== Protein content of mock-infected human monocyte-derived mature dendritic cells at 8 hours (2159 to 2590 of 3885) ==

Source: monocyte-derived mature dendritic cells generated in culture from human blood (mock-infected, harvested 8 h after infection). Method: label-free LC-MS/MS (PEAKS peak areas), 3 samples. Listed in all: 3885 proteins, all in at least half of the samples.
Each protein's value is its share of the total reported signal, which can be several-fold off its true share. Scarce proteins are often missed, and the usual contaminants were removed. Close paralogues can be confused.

- CLIC6 Chloride intracellular channel protein 6; 35 ppm
- TRMT112 Multifunctional methyltransferase subunit TRM112-like protein; 35 ppm
- YIPF5 Protein YIPF5; 35 ppm
- NEFH Neurofilament heavy polypeptide; 35 ppm
- CBX5 Chromobox protein homolog 5; 35 ppm
- RAD50 DNA repair protein RAD50; 35 ppm
- VWA5A von Willebrand factor A domain-containing protein 5A; 35 ppm
- TBC1D8 TBC1 domain family member 8; 35 ppm
- OS9 Protein OS-9; 35 ppm
- MTREX Exosome RNA helicase MTR4; 35 ppm
- PLOD1 Procollagen-lysine,2-oxoglutarate 5-dioxygenase 1; 35 ppm
- CCDC93 Coiled-coil domain-containing protein 93; 35 ppm
- SLC5A6 Sodium-dependent multivitamin transporter; 35 ppm
- GYS1 Glycogen [starch] synthase, muscle; 35 ppm
- USP10 Ubiquitin carboxyl-terminal hydrolase 10; 35 ppm
- SLC25A35 Solute carrier family 25 member 35; 35 ppm
- DGLUCY D-glutamate cyclase, mitochondrial; 35 ppm, detected in 2 of 3
- RAB27A Ras-related protein Rab-27A; 35 ppm
- RCN2 Reticulocalbin-2; 35 ppm
- MELTF Melanotransferrin; 35 ppm
- VDAC2 Voltage-dependent anion-selective channel protein 2; 35 ppm
- TACC3 Transforming acidic coiled-coil-containing protein 3; 35 ppm
- KPNA6 Importin subunit alpha-7; 35 ppm
- LPCAT3 Lysophospholipid acyltransferase 5; 35 ppm
- PCYT2 Ethanolamine-phosphate cytidylyltransferase; 34 ppm
- TCF25 Ribosome quality control complex subunit TCF25; 34 ppm
- RIN3 Ras and Rab interactor 3; 34 ppm
- ATP2B4 Plasma membrane calcium-transporting ATPase 4; 34 ppm
- GPT Alanine aminotransferase 1; 34 ppm
- ABR Active breakpoint cluster region-related protein; 34 ppm
- GBA1 Lysosomal acid glucosylceramidase; 34 ppm
- PCBP2 Poly(rC)-binding protein 2; 34 ppm, detected in 2 of 3
- MAP4 Microtubule-associated protein 4; 34 ppm
- KIAA0930 Uncharacterized protein KIAA0930; 34 ppm
- ALG1 Chitobiosyldiphosphodolichol beta-mannosyltransferase; 34 ppm
- GIMAP1 GTPase IMAP family member 1; 34 ppm
- PPIL1 Peptidyl-prolyl cis-trans isomerase-like 1; 34 ppm
- BATF3 Basic leucine zipper transcriptional factor ATF-like 3; 34 ppm
- DHX32 Putative pre-mRNA-splicing factor ATP-dependent RNA helicase DHX32; 34 ppm
- RBPJ Recombining binding protein suppressor of hairless; 34 ppm
- EIF2B5 Translation initiation factor eIF2B subunit epsilon; 34 ppm
- DHRS4L1 Putative dehydrogenase/reductase SDR family member 4-like 1; 34 ppm
- NIF3L1 NIF3-like protein 1; 34 ppm
- DOP1B Protein DOP1B; 34 ppm
- GOLGA2 Golgin subfamily A member 2; 34 ppm
- SRSF10 Serine/arginine-rich splicing factor 10; 34 ppm
- SNX4 Sorting nexin-4; 34 ppm
- ARFGEF1 Brefeldin A-inhibited guanine nucleotide-exchange protein 1; 34 ppm
- DENR Density-regulated protein; 34 ppm
- PRPF4 U4/U6 small nuclear ribonucleoprotein Prp4; 34 ppm
- SRM Spermidine synthase; 34 ppm
- PUF60 Poly(U)-binding-splicing factor PUF60; 34 ppm
- UMPS Uridine 5'-monophosphate synthase; 34 ppm
- USP4 Ubiquitin carboxyl-terminal hydrolase 4; 34 ppm
- SAFB Scaffold attachment factor B1; 34 ppm
- GLIPR1 Glioma pathogenesis-related protein 1; 34 ppm
- MYG1 MYG1 exonuclease; 34 ppm
- SDSL Serine dehydratase-like; 34 ppm
- CTDP1 RNA polymerase II subunit A C-terminal domain phosphatase; 34 ppm
- LUZP1 Leucine zipper protein 1; 33 ppm
- FIP1L1 Pre-mRNA 3'-end-processing factor FIP1; 33 ppm
- SNF8 Vacuolar-sorting protein SNF8; 33 ppm
- GALNT2 Polypeptide N-acetylgalactosaminyltransferase 2; 33 ppm
- RABL6 Rab-like protein 6; 33 ppm
- UNC93B1 Protein unc-93 homolog B1; 33 ppm
- GMFB Glia maturation factor beta; 33 ppm
- PPP3CB Serine/threonine-protein phosphatase 2B catalytic subunit beta isoform; 33 ppm
- SEC24A Protein transport protein Sec24A; 33 ppm
- TIA1 Nucleolysin TIA-1 isoform p40; 33 ppm
- NPEPL1 Probable aminopeptidase NPEPL1; 33 ppm
- PHF5A PHD finger-like domain-containing protein 5A; 33 ppm
- BORCS6 BLOC-1-related complex subunit 6; 33 ppm
- HDHD5 Haloacid dehalogenase-like hydrolase domain-containing 5; 33 ppm
- BORCS8 BLOC-1-related complex subunit 8; 33 ppm
- GCLM Glutamate--cysteine ligase regulatory subunit; 33 ppm
- SLC66A3 Solute carrier family 66 member 3; 33 ppm
- GTF2I General transcription factor II-I; 33 ppm
- SCIN Scinderin; 33 ppm
- OBSCN Obscurin; 33 ppm
- UBASH3B Ubiquitin-associated and SH3 domain-containing protein B; 33 ppm
- TCERG1 Transcription elongation regulator 1; 33 ppm
- PRKAA1 5'-AMP-activated protein kinase catalytic subunit alpha-1; 33 ppm
- SIPA1L1 Signal-induced proliferation-associated 1-like protein 1; 33 ppm
- ZNF706 Zinc finger protein 706; 33 ppm
- DTX3L E3 ubiquitin-protein ligase DTX3L; 33 ppm
- DTD1 D-aminoacyl-tRNA deacylase 1; 33 ppm
- NDUFS7 NADH dehydrogenase [ubiquinone] iron-sulfur protein 7, mitochondrial; 33 ppm
- OSTM1 Osteopetrosis-associated transmembrane protein 1; 32 ppm, detected in 2 of 3
- NDUFA13 NADH dehydrogenase [ubiquinone] 1 alpha subcomplex subunit 13; 32 ppm
- LGMN Legumain; 32 ppm
- TIPRL TIP41-like protein; 32 ppm
- PPP3R1 Calcineurin subunit B type 1; 32 ppm
- CELF1 CUG triplet repeat RNA binding protein 1 isoform CRA_c; 32 ppm
- DGKA Diacylglycerol kinase alpha; 32 ppm
- NFU1 NFU1 iron-sulfur cluster scaffold homolog, mitochondrial; 32 ppm
- RIPK3 Receptor-interacting serine/threonine-protein kinase 3; 32 ppm
- ARAP1 Arf-GAP with Rho-GAP domain ANK repeat and PH domain-containing protein 1; 32 ppm
- AK4 Adenylate kinase 4, mitochondrial; 32 ppm
- GBP2 Guanylate-binding protein 2; 32 ppm
- SMARCE1 SWI/SNF-related matrix-associated actin-dependent regulator of chromatin subfamily E member 1; 32 ppm
- PDPK1 3-phosphoinositide-dependent protein kinase 1; 32 ppm
- CHID1 Chitinase domain-containing protein 1; 32 ppm
- CHMP2A Charged multivesicular body protein 2a; 32 ppm
- MCMBP Mini-chromosome maintenance complex-binding protein; 32 ppm
- AGO2 Protein argonaute-2; 32 ppm
- ITSN2 Intersectin-2; 32 ppm
- UNC13D Protein unc-13 homolog D; 32 ppm
- STX8 Syntaxin-8; 32 ppm
- MMS19 MMS19 nucleotide excision repair protein homolog; 32 ppm
- LPCAT1 Lysophosphatidylcholine acyltransferase 1; 32 ppm
- PPIL3 Peptidyl-prolyl cis-trans isomerase; 32 ppm
- RPS4Y1 40S ribosomal protein S4 Y isoform 1; 32 ppm, detected in 2 of 3
- HCCS Holocytochrome c-type synthase; 32 ppm
- HEBP1 Heme-binding protein 1; 32 ppm
- IMMT MICOS complex subunit MIC60; 32 ppm
- SIGLEC7 Sialic acid-binding Ig-like lectin 7; 32 ppm
- NUP155 Nuclear pore complex protein Nup155; 32 ppm
- NDRG3 Protein NDRG3; 31 ppm
- TMX4 Thioredoxin-related transmembrane protein 4; 31 ppm
- PSTPIP2 Proline-serine-threonine phosphatase-interacting protein 2; 31 ppm
- RMDN1 Regulator of microtubule dynamics protein 1; 31 ppm
- GATD1 Glutamine amidotransferase-like class 1 domain-containing protein 1; 31 ppm, detected in 2 of 3
- STAU1 Double-stranded RNA-binding protein Staufen homolog 1; 31 ppm
- TDRD7 Tudor domain-containing protein 7; 31 ppm
- TJP2 Tight junction protein 2; 31 ppm
- ARFIP1 Arfaptin-1; 31 ppm
- HLA-F HLA class I histocompatibility antigen, alpha chain F; 31 ppm
- RPIA Ribose-5-phosphate isomerase; 31 ppm
- TUBA4A Tubulin alpha-4A chain; 31 ppm
- DENND4B DENN domain-containing protein 4B; 31 ppm
- TEX264 Testis-expressed protein 264; 31 ppm
- UBA5 Ubiquitin-like modifier-activating enzyme 5; 31 ppm
- MGAT1 Alpha-1,3-mannosyl-glycoprotein 2-beta-N-acetylglucosaminyltransferase; 31 ppm
- MEAK7 MTOR-associated protein MEAK7; 31 ppm
- CALU Calumenin; 31 ppm
- RAE1 mRNA export factor; 31 ppm
- EPB41L3 Band 4.1-like protein 3; 31 ppm
- HIP1 Huntingtin-interacting protein 1; 31 ppm
- MTHFR Methylenetetrahydrofolate reductase (NADPH); 31 ppm
- CUL3 Cullin-3; 31 ppm
- ACP2 Lysosomal acid phosphatase; 31 ppm
- NDUFS4 NADH dehydrogenase [ubiquinone] iron-sulfur protein 4, mitochondrial; 31 ppm
- PRKAA2 Non-specific serine/threonine protein kinase; 31 ppm
- PPP1CC Serine/threonine-protein phosphatase; 31 ppm
- CYP20A1 Cytochrome P450 20A1; 30 ppm
- CAMK1 Calcium/calmodulin-dependent protein kinase type 1; 30 ppm
- ATG4B Cysteine protease ATG4B; 30 ppm
- A0A0B4J203 receptor protein-tyrosine kinase; 30 ppm
- GOLGA3 Golgin subfamily A member 3; 30 ppm
- TWF1 Twinfilin-1; 30 ppm
- FTH1 Ferritin heavy chain; 30 ppm
- NFKBIB NF-kappa-B inhibitor beta; 30 ppm
- DNAJC5 DnaJ homolog subfamily C member 5; 30 ppm
- MRPL49 Large ribosomal subunit protein mL49; 30 ppm
- COQ5 2-methoxy-6-polyprenyl-1,4-benzoquinol methylase, mitochondrial; 30 ppm
- SUPT5H Transcription elongation factor SPT5; 30 ppm
- PNN Pinin; 30 ppm
- WDR82 WD repeat-containing protein 82; 30 ppm
- NCK1 SH2/SH3 adapter protein NCK1; 30 ppm
- BABAM1 BRISC and BRCA1-A complex member 1; 30 ppm
- USP14 Ubiquitin carboxyl-terminal hydrolase 14; 29 ppm
- PIK3CG Phosphatidylinositol 4,5-bisphosphate 3-kinase catalytic subunit gamma isoform; 29 ppm
- TMSB10 Thymosin beta-10; 29 ppm
- SKIC2 Superkiller complex protein 2; 29 ppm
- FAM107B Protein FAM107B; 29 ppm
- MRPL50 Large ribosomal subunit protein mL50; 29 ppm
- GOLT1B Vesicle transport protein GOT1B; 29 ppm
- LHPP Phospholysine phosphohistidine inorganic pyrophosphate phosphatase; 29 ppm
- VPS41 Vacuolar protein sorting-associated protein 41 homolog; 29 ppm
- TRAPPC8 Trafficking protein particle complex subunit 8; 29 ppm
- CBX1 Chromobox protein homolog 1; 29 ppm
- DTYMK Thymidylate kinase; 29 ppm
- GBF1 Golgi-specific brefeldin A-resistance guanine nucleotide exchange factor 1; 29 ppm
- UBXN1 UBX domain-containing protein 1; 29 ppm
- CDK5 Cyclin-dependent kinase 5; 29 ppm
- TPD52 Tumor protein D52; 29 ppm
- LMNA Prelamin-A/C; 29 ppm
- SKIC3 Superkiller complex protein 3; 29 ppm, detected in 2 of 3
- DNAJC21 DnaJ homolog subfamily C member 21; 29 ppm
- ANKLE2 Ankyrin repeat and LEM domain-containing protein 2; 29 ppm
- PLSCR1 Phospholipid scramblase; 29 ppm
- PTPRA Receptor-type tyrosine-protein phosphatase alpha; 29 ppm
- RABGAP1 Rab GTPase-activating protein 1; 29 ppm
- ARHGAP17 Rho GTPase-activating protein 17; 29 ppm
- PPP1R8 Nuclear inhibitor of protein phosphatase 1; 29 ppm
- VPS36 Vacuolar protein-sorting-associated protein 36; 29 ppm
- AFG3L2 Mitochondrial inner membrane m-AAA protease component AFG3L2; 29 ppm
- EMC2 ER membrane protein complex subunit 2; 29 ppm
- TRAPPC2L Trafficking protein particle complex subunit 2-like protein; 29 ppm
- BIN1 Myc box-dependent-interacting protein 1; 29 ppm
- S100A13 Protein S100-A13; 29 ppm
- GOLPH3 Golgi phosphoprotein 3; 29 ppm
- TMF1 TATA element modulatory factor; 29 ppm
- GIGYF2 GRB10-interacting GYF protein 2; 28 ppm
- MIX23 Protein MIX23; 28 ppm
- STK38 Serine/threonine-protein kinase 38; 28 ppm
- DFFA DNA fragmentation factor subunit alpha; 28 ppm
- SPTB Spectrin beta chain, erythrocytic; 28 ppm
- PALM2AKAP2 PALM2-AKAP2 fusion protein; 28 ppm
- INPPL1 Phosphatidylinositol 3,4,5-trisphosphate 5-phosphatase 2; 28 ppm
- USP24 Ubiquitin carboxyl-terminal hydrolase 24; 28 ppm
- OXCT1 Succinyl-CoA:3-ketoacid coenzyme A transferase 1, mitochondrial; 28 ppm
- OCIAD1 OCIA domain-containing protein 1; 28 ppm
- FHOD1 FH1/FH2 domain-containing protein 1; 28 ppm
- CDK2 Cyclin-dependent kinase 2; 28 ppm
- GLTP Glycolipid transfer protein; 28 ppm
- TBC1D10B TBC1 domain family member 10B; 28 ppm
- SCAMP1 Secretory carrier-associated membrane protein 1; 28 ppm
- ITPR2 Inositol 1,4,5-trisphosphate-gated calcium channel ITPR2; 28 ppm
- TIAM1 Rho guanine nucleotide exchange factor TIAM1; 28 ppm
- NUBP2 Cytosolic Fe-S cluster assembly factor NUBP2; 28 ppm
- RIPK1 Receptor-interacting serine/threonine-protein kinase 1; 28 ppm
- GAB2 GRB2-associated-binding protein 2; 28 ppm
- DRG1 Developmentally-regulated GTP-binding protein 1; 28 ppm
- RAPH1 Ras-associated and pleckstrin homology domains-containing protein 1; 28 ppm
- ABCB10 ATP-binding cassette sub-family B member 10, mitochondrial; 28 ppm
- CD82 CD82 antigen; 28 ppm
- GON7 EKC/KEOPS complex subunit GON7; 28 ppm
- CCAR1 Cell division cycle and apoptosis regulator protein 1; 28 ppm
- DNAJB12 DnaJ (Hsp40) homolog subfamily B member 12 isoform CRA_c; 28 ppm
- HDAC1 Histone deacetylase 1; 28 ppm
- MTMR14 Phosphatidylinositol-3,5-bisphosphate 3-phosphatase MTMR14; 27 ppm
- ATP2B3 Plasma membrane calcium-transporting ATPase 3; 27 ppm
- POLR2E DNA-directed RNA polymerases I II and III subunit RPABC1; 27 ppm
- CD209 CD209 antigen; 27 ppm
- SLC27A4 Long-chain fatty acid transport protein 4; 27 ppm
- TMED8 Protein TMED8; 27 ppm
- PSME4 Proteasome activator complex subunit 4; 27 ppm
- ABCF2 ATP-binding cassette sub-family F member 2; 27 ppm
- H2AC21 Histone H2A type 2-B; 27 ppm
- HOOK3 Protein Hook homolog 3; 27 ppm
- UNC45A Protein unc-45 homolog A; 27 ppm
- YTHDF3 YTH domain family member 3 isoform CRA_a; 27 ppm
- ASL Argininosuccinate lyase; 27 ppm
- SMARCB1 SWI/SNF-related matrix-associated actin-dependent regulator of chromatin subfamily B member 1; 27 ppm
- LDAH Lipid droplet-associated hydrolase; 27 ppm
- VTI1A Vesicle transport through interaction with t-SNAREs homolog 1A; 27 ppm
- MAP7D1 MAP7 domain-containing protein 1; 27 ppm
- PAXX Protein PAXX; 27 ppm
- RPAP3 RNA polymerase II-associated protein 3; 27 ppm
- MAP2K2 Dual specificity mitogen-activated protein kinase kinase 2; 27 ppm
- FOXO1 Forkhead box protein O1; 27 ppm
- HAAO 3-hydroxyanthranilate 3,4-dioxygenase; 27 ppm
- NUCB2 Nucleobindin 2 isoform CRA_b; 27 ppm
- FRYL Protein furry homolog-like; 27 ppm
- MAN2C1 Alpha-mannosidase 2C1; 27 ppm
- STX5 Syntaxin-5; 27 ppm
- AUP1 Lipid droplet-regulating VLDL assembly factor AUP1; 27 ppm
- ALAS1 5-aminolevulinate synthase, non-specific, mitochondrial; 27 ppm
- RETSAT All-trans-retinol 13,14-reductase; 27 ppm
- PWP1 Periodic tryptophan protein 1 homolog; 27 ppm
- DIS3 Exosome complex exonuclease RRP44; 26 ppm
- IGF2BP2 Insulin-like growth factor 2 mRNA-binding protein 2; 26 ppm
- LANCL1 Glutathione S-transferase LANCL1; 26 ppm
- TOP2B DNA topoisomerase 2; 26 ppm
- MT-ND5 NADH-ubiquinone oxidoreductase chain 5; 26 ppm
- HSBP1 Heat shock factor-binding protein 1; 26 ppm
- DYNC1LI2 Cytoplasmic dynein 1 light intermediate chain 2; 26 ppm, detected in 2 of 3
- COLEC12 Collectin-12; 26 ppm, detected in 2 of 3
- SUN2 SUN domain-containing protein 2; 26 ppm
- CSTF1 Cleavage stimulation factor subunit 1; 26 ppm
- MRPL48 Large ribosomal subunit protein mL48; 26 ppm
- PON2 Serum paraoxonase/arylesterase 2; 26 ppm
- TACC1 Transforming acidic coiled-coil-containing protein 1; 26 ppm
- MRPS35 Small ribosomal subunit protein mS35; 26 ppm
- TOR3A Torsin-3A; 26 ppm
- CHMP6 Charged multivesicular body protein 6; 26 ppm
- STRN3 Striatin-3; 26 ppm
- MYO5A Unconventional myosin-Va; 26 ppm, detected in 2 of 3
- DCPS m7GpppX diphosphatase; 26 ppm
- EIF2B3 Translation initiation factor eIF2B subunit gamma; 26 ppm
- MPST 3-mercaptopyruvate sulfurtransferase; 26 ppm
- SLAMF1 Signaling lymphocytic activation molecule; 26 ppm
- FDX1 Adrenodoxin, mitochondrial; 26 ppm
- LXN Latexin; 26 ppm
- BST2 Bone marrow stromal antigen 2; 26 ppm, detected in 2 of 3
- CHERP Calcium homeostasis endoplasmic reticulum protein; 26 ppm
- TRAPPC4 Trafficking protein particle complex subunit 4; 25 ppm
- PLRG1 Pleiotropic regulator 1; 25 ppm
- BLOC1S1 Biogenesis of lysosome-related organelles complex 1 subunit 1; 25 ppm
- SLC4A7 Anion exchange protein; 25 ppm
- TRAPPC11 Trafficking protein particle complex subunit 11; 25 ppm
- MRPL37 Large ribosomal subunit protein mL37; 25 ppm
- VPS39 Vam6/Vps39-like protein; 25 ppm
- SON Protein SON; 25 ppm
- TRAPPC10 Trafficking protein particle complex subunit 10; 25 ppm
- PARP12 Protein mono-ADP-ribosyltransferase PARP12; 25 ppm
- ABCD1 ATP-binding cassette sub-family D member 1; 25 ppm
- LMF2 Lipase maturation factor 2; 25 ppm
- ETFDH Electron transfer flavoprotein-ubiquinone oxidoreductase, mitochondrial; 25 ppm
- SDC2 Syndecan-2; 25 ppm
- EMC4 ER membrane protein complex subunit 4; 25 ppm
- MRPL41 Large ribosomal subunit protein mL41; 25 ppm
- FHL1 Four and a half LIM domains protein 1; 25 ppm
- SEC24B Protein transport protein Sec24B; 25 ppm
- FHIP2A FHF complex subunit HOOK interacting protein 2A; 25 ppm
- HSPA2 Heat shock-related 70 kDa protein 2; 25 ppm
- MAP3K20 Mitogen-activated protein kinase kinase kinase 20; 25 ppm
- PAN3 PAN2-PAN3 deadenylation complex subunit PAN3; 25 ppm
- TBC1D5 TBC1 domain family member 5; 25 ppm, detected in 2 of 3
- BORCS5 BLOC-1-related complex subunit 5; 25 ppm
- TRMT1L tRNA (guanine(27)-N(2))-dimethyltransferase; 25 ppm
- UEVLD Ubiquitin-conjugating enzyme E2 variant 3; 25 ppm
- SYMPK Symplekin; 25 ppm
- CHD4 Chromodomain-helicase-DNA-binding protein 4; 25 ppm
- PRKAR1B cAMP-dependent protein kinase type I-beta regulatory subunit; 25 ppm
- PPID Peptidyl-prolyl cis-trans isomerase D; 25 ppm
- MRPL46 Large ribosomal subunit protein mL46; 25 ppm
- CCDC88B Coiled-coil domain-containing protein 88B; 25 ppm
- CHMP3 Charged multivesicular body protein 3; 25 ppm
- DAD1 Dolichyl-diphosphooligosaccharide--protein glycosyltransferase subunit DAD1; 25 ppm, detected in 2 of 3
- TBL1XR1 F-box-like/WD repeat-containing protein TBL1XR1; 25 ppm
- SART1 U4/U6.U5 tri-snRNP-associated protein 1; 24 ppm
- DDX3Y ATP-dependent RNA helicase DDX3Y; 24 ppm, detected in 2 of 3
- QTRT1 Queuine tRNA-ribosyltransferase catalytic subunit 1; 24 ppm
- DBT Lipoamide acyltransferase component of branched-chain alpha-keto acid dehydrogenase complex, mitochondrial; 24 ppm
- VPS26C Vacuolar protein sorting-associated protein 26C; 24 ppm
- ZNF207 BUB3-interacting and GLEBS motif-containing protein ZNF207; 24 ppm
- NDUFS6 NADH dehydrogenase [ubiquinone] iron-sulfur protein 6, mitochondrial; 24 ppm
- PAFAH1B3 Platelet-activating factor acetylhydrolase IB subunit alpha1; 24 ppm
- PIK3R5 Phosphoinositide 3-kinase regulatory subunit 5; 24 ppm
- ATP6V0A1 V-type proton ATPase 116 kDa subunit a 1; 24 ppm
- PTPN2 Tyrosine-protein phosphatase non-receptor type; 24 ppm
- UBXN4 UBX domain-containing protein 4; 24 ppm
- MCU Calcium uniporter protein mitochondrial; 24 ppm
- ADD1 Alpha-adducin; 24 ppm
- NT5DC1 5'-nucleotidase domain-containing protein 1; 24 ppm
- HDAC6 Protein deacetylase HDAC6; 24 ppm
- VPS35L VPS35 endosomal protein-sorting factor-like; 24 ppm, detected in 2 of 3
- UBXN6 UBX domain-containing protein 6; 24 ppm
- PPIL4 Peptidyl-prolyl cis-trans isomerase-like 4; 24 ppm
- SAP30BP SAP30-binding protein; 24 ppm
- FBL rRNA 2'-O-methyltransferase fibrillarin; 24 ppm
- PGM3 Phosphoacetylglucosamine mutase; 24 ppm
- ZER1 Protein zer-1 homolog; 24 ppm
- THUMPD1 THUMP domain-containing protein 1; 24 ppm
- TBCEL Tubulin-specific chaperone cofactor E-like protein; 24 ppm
- CD1C T-cell surface glycoprotein CD1c; 24 ppm
- RBBP7 Histone-binding protein RBBP7; 24 ppm
- HEXA Beta-hexosaminidase; 24 ppm
- ENPP4 Bis(5'-adenosyl)-triphosphatase ENPP4; 24 ppm
- SERINC1 Serine incorporator 1; 24 ppm
- PPP4R2 Serine/threonine-protein phosphatase 4 regulatory subunit 2; 24 ppm
- TIMMDC1 Complex I assembly factor TIMMDC1, mitochondrial; 24 ppm
- SRRM1 Serine/arginine repetitive matrix protein 1; 24 ppm
- HEXIM1 Protein HEXIM1; 24 ppm
- GALNT7 N-acetylgalactosaminyltransferase 7; 24 ppm
- PRPF3 U4/U6 small nuclear ribonucleoprotein Prp3; 24 ppm
- GALK2 N-acetylgalactosamine kinase; 23 ppm
- IRF3 Interferon regulatory factor 3; 23 ppm
- PAPSS1 Bifunctional 3'-phosphoadenosine 5'-phosphosulfate synthase 1; 23 ppm
- ADI1 Acireductone dioxygenase; 23 ppm
- DHX36 ATP-dependent DNA/RNA helicase DHX36; 23 ppm
- FAM114A2 Protein FAM114A2; 23 ppm
- RIT1 GTP-binding protein Rit1; 23 ppm
- ARL3 ADP-ribosylation factor-like protein 3; 23 ppm
- TBC1D15 TBC1 domain family member 15; 23 ppm
- KIFBP KIF-binding protein; 23 ppm
- CDS2 Phosphatidate cytidylyltransferase 2; 23 ppm
- MROH1 Maestro heat-like repeat-containing protein family member 1; 23 ppm
- PNKD Probable thioesterase PNKD; 23 ppm
- NMRK1 Nicotinamide riboside kinase 1; 23 ppm
- HARS2 Histidine--tRNA ligase, mitochondrial; 23 ppm
- TAB1 TGF-beta-activated kinase 1 and MAP3K7-binding protein 1; 23 ppm
- UFSP2 Ufm1-specific protease 2; 23 ppm, detected in 2 of 3
- YBX1 Y-box-binding protein 1; 23 ppm
- USP39 U4/U6.U5 tri-snRNP-associated protein 2; 23 ppm
- WDR5 WD repeat-containing protein 5; 23 ppm
- MAN2B2 Alpha-mannosidase; 23 ppm
- DENND10 DENN domain-containing protein 10; 23 ppm
- EXOC7 Exocyst complex component 7; 23 ppm
- SMAP1 Stromal membrane-associated protein 1; 23 ppm, detected in 2 of 3
- NCOA3 Nuclear receptor coactivator 3; 23 ppm
- PPIP5K2 Inositol hexakisphosphate and diphosphoinositol-pentakisphosphate kinase 2; 23 ppm
- MYL6B Myosin light chain 6B; 23 ppm
- APOBEC3G DNA dC->dU-editing enzyme APOBEC-3G; 23 ppm
- CD36 Platelet glycoprotein 4; 23 ppm
- BCKDHB 2-oxoisovalerate dehydrogenase subunit beta, mitochondrial; 23 ppm
- MTX1 Metaxin-1; 23 ppm
- DOCK11 Dedicator of cytokinesis protein 11; 23 ppm
- APOBEC3C DNA dC->dU-editing enzyme APOBEC-3C; 23 ppm
- VPS45 Vacuolar protein sorting-associated protein 45; 23 ppm
- BAG5 BAG family molecular chaperone regulator 5; 23 ppm
- RAB43 Ras-related protein Rab-43; 23 ppm
- CPNE2 Copine-2; 23 ppm
- ATP1A2 Sodium/potassium-transporting ATPase subunit alpha; 23 ppm, detected in 2 of 3
- TFCP2 Alpha-globin transcription factor CP2; 23 ppm
- TMPIT Transmembrane protein 120A; 23 ppm
- ANKRD13A Ankyrin repeat domain-containing protein 13A; 23 ppm
- ERLEC1 Endoplasmic reticulum lectin 1; 23 ppm
- MT-ND1 NADH-ubiquinone oxidoreductase chain 1; 23 ppm
- DAPK1 Death-associated protein kinase 1; 23 ppm, detected in 2 of 3
- STUB1 E3 ubiquitin-protein ligase CHIP; 23 ppm
- ERMP1 Endoplasmic reticulum metallopeptidase 1; 23 ppm
- POLR2A DNA-directed RNA polymerase II subunit RPB1; 23 ppm
- FAM50A Protein FAM50A; 23 ppm
- EIF1AY Eukaryotic translation initiation factor 1A, Y-chromosomal; 22 ppm, detected in 2 of 3
- STARD7 StAR-related lipid transfer protein 7, mitochondrial; 22 ppm, detected in 2 of 3
- TRAPPC1 Trafficking protein particle complex subunit 1; 22 ppm
- NADK2 NAD kinase 2, mitochondrial; 22 ppm
- COASY Bifunctional coenzyme A synthase; 22 ppm
- CLPB Mitochondrial disaggregase; 22 ppm
- PELP1 Proline- glutamic acid- and leucine-rich protein 1; 22 ppm
- SIL1 Nucleotide exchange factor SIL1; 22 ppm
- ADAM10 Disintegrin and metalloproteinase domain-containing protein 10; 22 ppm
- POLG DNA polymerase subunit gamma-1; 22 ppm
- NAPG Gamma-soluble NSF attachment protein; 22 ppm
- NENF Neudesin; 22 ppm
- VPS51 Vacuolar protein sorting-associated protein 51 homolog; 22 ppm
- FXR2 RNA-binding protein FXR2; 22 ppm
- LNPK Endoplasmic reticulum junction formation protein lunapark; 22 ppm
- CLCC1 Chloride channel CLIC-like protein 1; 22 ppm
- CCDC124 Coiled-coil domain-containing protein 124; 22 ppm
- WDR26 WD repeat-containing protein 26; 22 ppm
- MAPK3 Mitogen-activated protein kinase 3; 22 ppm
- PDS5B Sister chromatid cohesion protein PDS5 homolog B; 22 ppm
- PPP3CA Protein phosphatase 3 catalytic subunit alpha; 22 ppm
- SLC1A4 Neutral amino acid transporter A; 22 ppm
- ALDH3B1 Aldehyde dehydrogenase family 3 member B1; 22 ppm
- ELMOD2 ELMO domain-containing protein 2; 22 ppm
- COMMD10 COMM domain-containing protein 10; 22 ppm
- GLUL Glutamine synthetase; 22 ppm
- NUMA1 Nuclear mitotic apparatus protein 1; 22 ppm, detected in 2 of 3
- PDS5A Sister chromatid cohesion protein PDS5 homolog A; 22 ppm
- APAF1 Apoptotic protease-activating factor 1; 22 ppm
- PITPNM1 Membrane-associated phosphatidylinositol transfer protein 1; 22 ppm
- CLMN Calmin; 22 ppm
- KEAP1 Kelch-like ECH-associated protein 1; 22 ppm
- MCM2 DNA helicase; 22 ppm
- ENDOG Endonuclease G, mitochondrial; 22 ppm
- RABGAP1L Rab GTPase-activating protein 1-like; 22 ppm
- PAPSS2 Bifunctional 3'-phosphoadenosine 5'-phosphosulfate synthase 2; 22 ppm